**Sus scrofa TOR1AIP1 Torsin 1A interacting protein 1**

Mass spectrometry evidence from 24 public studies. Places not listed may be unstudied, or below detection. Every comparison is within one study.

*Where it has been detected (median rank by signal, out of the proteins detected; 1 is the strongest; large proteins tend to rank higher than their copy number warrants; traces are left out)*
- anterior pituitary cells — rank 380 of 6400 (1 study)
- granulosa cells — rank 410 of 3100 (1 study)
- endometrium — rank 670 of 5100 (1 study)
- IPEC-J2 cells — rank 590 of 2000 (1 study)
- artery — rank 600 of 2100 (1 study)
- pancreatic ductal organoids — rank 1300 of 8300 (1 study)
- lung — rank 1200 of 6100 (1 study)
- small intestine submucosa — rank 600 of 1300 (1 study)
- skeletal muscle — rank 480 of 780 (1 study)
- glomerulus — rank 730 of 1400 (1 study)
- cecum — rank 1200 of 3500 (1 study)
- IPEC-J2 cells (Sus scrofa with Salmonella enterica) — rank 960 of 2100 (1 study)
- pancreas — rank 1700 of 6500 (2 studies, 1200 to 2200)
- lung — rank 1500 of 4600 (1 study)
- ileum — rank 1300 of 3300 (1 study)
- stomach pylorus — rank 1300 of 3000 (1 study)
- jejunum — rank 1500 of 3500 (1 study)
- longissimus dorsi muscle — rank 1900 of 5100 (1 study)
- breast — rank 1300 of 2200 (1 study)
- stomach fundus — rank 1400 of 2400 (1 study)
- peripheral blood mononuclear cells — rank 1600 of 2800 (1 study)
- heart left ventricle — rank 1700 of 3500 (1 study)
- heart — rank 1400 of 2400 (1 study)
- kidney — rank 1800 of 3300 (1 study)
- lung lower lobe — rank 1800 of 3200 (1 study)
- airway leukocytes — rank 1600 of 2400 (1 study)
- lung upper lobe — rank 1800 of 2900 (1 study)
- liver — rank 2600 of 5600 (1 study)
- proximal colon — rank 2200 of 3500 (1 study)
- caudate nucleus — rank 2800 of 5100 (1 study)
- pituitary gland — rank 3500 of 6400 (1 study)

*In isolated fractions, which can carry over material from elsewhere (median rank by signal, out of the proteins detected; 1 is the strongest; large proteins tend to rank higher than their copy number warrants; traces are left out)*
- artery, decellularized extracellular matrix — rank 430 of 2400 (1 study)